Title: Equus caballus RBM25 (RNA binding motif protein 25) [ENSECAP00000011446]

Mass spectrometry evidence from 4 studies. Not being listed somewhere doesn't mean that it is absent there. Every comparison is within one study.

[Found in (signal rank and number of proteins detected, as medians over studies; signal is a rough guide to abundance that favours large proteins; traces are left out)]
endometrium; no. 1100 of 2000 (1 study)
myofibroblasts; no. 1600 of 3200 (1 study)
superficial digital flexor tendon; no. 2500 of 4600 (1 study)
right atrium; no. 2900 of 4800 (1 study)
left ventricle; no. 2800 of 4500 (1 study)
right ventricle; no. 2900 of 4600 (1 study)
left atrium; no. 3000 of 4500 (1 study)